Title: ALDH7A1, Aldehyde dehydrogenase 7 family member A1 in Sus scrofa

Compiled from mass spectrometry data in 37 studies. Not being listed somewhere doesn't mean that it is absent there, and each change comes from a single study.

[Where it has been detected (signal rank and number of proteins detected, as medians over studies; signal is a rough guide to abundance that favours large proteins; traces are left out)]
* liver: rank 240 of 3700 (2 studies, 100 to 380)
* oocytes: rank 170 of 1700 (1 study)
* kidney: rank 260 of 3300 (1 study)
* left atrium: rank 350 of 5200 (1 study)
* fermented sausage (Sus scrofa with Lactococcus lactis): rank 220 of 1900 (1 study)
* right atrium: rank 410 of 5200 (1 study)
* anterior pituitary cells: rank 470 of 6400 (1 study)
* granulosa cells: rank 380 of 3700 (2 studies, 310 to 450)
* right ventricle: rank 460 of 5000 (1 study)
* caudate nucleus: rank 470 of 5100 (1 study)
* pancreas: rank 550 of 6500 (2 studies, 500 to 600)
* artery: rank 320 of 2100 (1 study)
* left ventricle: rank 500 of 5000 (1 study)
* cerebral cortex: rank 480 of 4600 (1 study)
* endometrium: rank 580 of 5100 (1 study)
* longissimus dorsi muscle: rank 600 of 5100 (1 study)
* lung: rank 580 of 4200 (2 studies, 540 to 620)
* heart: rank 460 of 2400 (1 study)
* lung lower lobe: rank 590 of 3200 (1 study)
* lung upper lobe: rank 570 of 2900 (1 study)
* pancreatic ductal organoids: rank 990 of 8300 (1 study)
* breast: rank 560 of 2200 (1 study)
* heart left ventricle: rank 650 of 2400 (2 studies, 570 to 730)
* skeletal muscle: rank 770 of 3000 (1 study)
* distal colon: rank 800 of 3200 (1 study)
* IPEC-J2 cells: rank 660 of 2000 (1 study)
* lung: rank 990 of 4600 (1 study)
* airway leukocytes: rank 740 of 2400 (1 study)
* sperm: rank 720 of 1800 (1 study)
* peripheral blood mononuclear cells: rank 970 of 2800 (1 study)
* sperm: rank 750 of 1700 (1 study)
* IPEC-J2 cells (Sus scrofa with Salmonella enterica): rank 860 of 2100 (1 study)
* stomach pylorus: rank 1100 of 3000 (1 study)
* jejunum (Sus scrofa domesticus with Porcine epidemic diarrhea virus): rank 750 of 1300 (1 study)
* jejunum: rank 810 of 1300 (1 study)
* glomerulus: rank 860 of 1400 (1 study)
* ileum: rank 1400 of 3300 (1 study)
* stomach fundus: rank 1300 of 2400 (1 study)
* proximal colon: rank 1600 of 3500 (1 study)
* jejunum: rank 1800 of 3500 (1 study)
* duodenum: rank 1900 of 3500 (1 study)

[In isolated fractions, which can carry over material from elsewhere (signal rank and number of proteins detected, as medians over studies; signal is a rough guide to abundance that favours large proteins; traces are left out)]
* liver, microsomes: rank 99 of 1600 (1 study)
* liver, cytosol: rank 160 of 1300 (1 study)
* artery, decellularized extracellular matrix: rank 340 of 2400 (1 study)
* seminal plasma, extracellular vesicles: rank 360 of 1700 (3 studies, 280 to 430)
* liver, microsomes: rank 370 of 1800 (1 study)
* kidney, cytosol: rank 440 of 1600 (1 study)

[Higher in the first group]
* backfat of Ningxiang barrow pigs; 240 days vs 60 days of age: 1.3x (n=3)
* backfat of Ningxiang barrow pigs; 360 days vs 60 days of age: 1.5x (n=3)